== Similar to RIKEN cDNA 1300017J02 (RGD1310507), Rattus norvegicus [A0A0G2K896] ==

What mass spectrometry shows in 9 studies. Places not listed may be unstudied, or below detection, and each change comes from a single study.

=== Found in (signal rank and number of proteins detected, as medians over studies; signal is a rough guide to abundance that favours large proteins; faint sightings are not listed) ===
- cerebrospinal fluid [rank 9 of 990 (1 study)]
- right atrium [rank 480 of 5700 (1 study)]
- left atrium [rank 480 of 5600 (1 study)]
- right ventricle [rank 690 of 5300 (1 study)]
- left ventricle [rank 820 of 5400 (1 study)]
- saliva [rank 220 of 360 (1 study)]
- skin [rank 380 of 780 (1 study)]
- thymus [rank 990 of 3800 (1 study)]
- neurointermediate lobe of pituitary [rank 1400 of 7800 (1 study)]
- liver [rank 1800 of 3900 (2 studies, 1300 to 2200)]
- heart primordium [rank 2500 of 7200 (1 study)]
- primitive heart tube [rank 2500 of 7100 (1 study)]

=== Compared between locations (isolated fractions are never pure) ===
- left atrium vs left ventricle, in heart tissue of rats: 1.7× higher (n=3)